Mus musculus Elof1 – Transcription elongation factor 1 homolog

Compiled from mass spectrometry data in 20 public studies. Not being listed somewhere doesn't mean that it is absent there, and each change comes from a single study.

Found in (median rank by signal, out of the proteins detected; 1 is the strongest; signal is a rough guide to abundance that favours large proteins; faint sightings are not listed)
* glomerulus	no. 1700 of 7400 (2 studies, 790 to 2600)
* microglia	no. 4400 of 7800 (2 studies, 3800 to 5000)
* cerebellum	no. 3900 of 6000 (1 study)
* pluripotent stem cells	no. 4300 of 7000 (1 study)
* cytotoxic T cells	no. 4200 of 6600 (1 study)
* T cells	no. 4500 of 7400 (1 study)
* embryonic fibroblasts	no. 4600 of 7500 (2 studies, 4200 to 5000)
* liver	no. 5500 of 8600 (3 studies, 2300 to 5800)
* skeletal muscle	no. 5200 of 7500 (2 studies, 4500 to 5900)

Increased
* Myc knockout vs control, in splenic follicular B cells from mice, sorted and activated in culture with anti-IgM and IL-4 for 24 h: 2.1× (n=3)
* FOXK1 overexpression vs empty vector, non-stimulated, in primary CD4+ T cells from mice transduced with a Foxk1 vector vs primary CD4+ T cells from mice transduced with an empty vector: 1.8× (n=4)
* CD3/CD28 activation for 24 h vs non-stimulated, empty vector, in primary CD4+ T cells from mice transduced with an empty vector: 1.9× (n=4)
* CD3/CD28 activation for 48 h vs non-stimulated, empty vector, in primary CD4+ T cells from mice transduced with an empty vector: 2.7× (n=4)
* postnatal day 5 vs day 2, in oocytes isolated from mouse ovaries: 4.3× (n=6)
* Psmb7 knockout vs ROSA control knockout, both stimulated with LPS, in RAW264.7-Dox-Cas9 mouse macrophage cells with Cas9 induced by doxycycline: 18× (n=3)

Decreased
* activated vs naive, in primary B cells from mouse lymph nodes: 13× (n=3)
* LPS and IL-4 (24 h) vs naive, in CD19+ B cells sorted from lymph nodes of adult C57BL/6 mice: 2.5× (n=3)
* anti-CD40 (40 h) vs naive, in B cells purified from lymph nodes of adult C57BL/6 mice: 2× (n=3)
* anti-CD40 + IL-4 (40 h) vs naive, in B cells purified from lymph nodes of adult C57BL/6 mice: 3.3× (n=3)
* anti-IgM (40 h) vs naive, in B cells purified from lymph nodes of adult C57BL/6 mice: 2.8× (n=3)
* anti-IgM + anti-CD40 (40 h) vs naive, in B cells purified from lymph nodes of adult C57BL/6 mice: 3× (n=3); this study has 2 more such comparisons
* 24 h 2D culture of primary hepatocytes vs whole liver, in primary hepatocytes isolated from liver of adult male C57BL/6NTac mice and 2D-cultured vs liver of adult male C57BL/6NTac mice: quantified only in Liver (n=8)
* LPS vs untreated, in ROSA control knockout cells, in RAW264.7-Dox-Cas9 mouse macrophage cells with Cas9 induced by doxycycline: 6.6× (n=3)
* cold (5 °C) vs thermoneutral (30 °C), 3 weeks, in subcutaneous white adipose tissue of male C57BL/6J mice: quantified only in sWAT thermoneutral (n=5)